Metabolites in the matrix fraction of mouse skeletal muscle mitochondria at the start of incubation with palmitate

Mitochondria were isolated from pectoral, forelimb and hindlimb muscles of female C57BL/6J mice. They were placed in a buffered incubation medium with ATP, malate, coenzyme A, carnitine and BSA-bound palmitate, a 16-carbon saturated fatty acid that enters mitochondria via the carnitine shuttle and is broken down by β-oxidation. This sample was taken at the start of incubation. The mitochondria were pelleted away from the buffer and lysed by freeze-thawing to release matrix contents, and metabolites were measured by GC-TOF mass spectrometry after derivatization.

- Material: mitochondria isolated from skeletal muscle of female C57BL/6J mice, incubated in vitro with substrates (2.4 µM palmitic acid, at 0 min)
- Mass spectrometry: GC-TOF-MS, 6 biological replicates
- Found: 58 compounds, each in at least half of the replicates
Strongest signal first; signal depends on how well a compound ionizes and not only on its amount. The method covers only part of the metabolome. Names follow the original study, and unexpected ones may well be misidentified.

Rank	Metabolite
1	Oxalic acid
2	Tyrosine
3	Stearic acid
4	Glycerol
5	Taurine
6	Lactic acid
7	Phenylalanine
8	Pyroglutamic acid
9	Aspartic acid
10	Lysine
11	Inosine
12	Succinic acid
13	Hypoxanthine
14	Glycine
15	Methionine
16	Glucose
17	Palmitic acid
18	Ribose 5-phosphate
19	Ribulose 5-phosphate
20	Xanthine
21	Threonine
22	Pelargonic acid
23	Tryptophan
24	Benzoic acid
25	Lauric acid
26	AMP
27	Ribose
28	myo-Inositol
29	Glycolic acid
30	Creatinine
31	Capric acid
32	Phosphoethanolamine
33	Glycerol 3-phosphate
34	Fumaric acid
35	MG 16:0
36	Putrescine
37	Trehalose
38	2-Hydroxyvaleric acid
39	Pentadecanoic acid
40	Heptadecanoic acid
41	Palmitoleic acid
42	Malic acid
43	MG 18:1
44	Myristic acid
45	GABA
46	Nicotinic acid
47	Adipic acid
48	Adenine
49	1-Hexadecanol
50	Sorbitol
51	Sucrose
52	MG 18:0
53	Octadecanol
54	3-Hydroxybutyric acid
55	Oleic acid
56	2-Ketoisocaproic acid
57	Linoleic acid
58	Fructose

Alongside amino acids such as tyrosine, taurine, aspartate and glycine, the extract contains free fatty acids, mainly stearic and palmitic acid; palmitate is also the supplied substrate. The pellet was resuspended in incubation medium before lysis, and the preparation comes from whole-muscle homogenate. Medium components and solutes carried over from muscle tissue may therefore contribute alongside true matrix metabolites.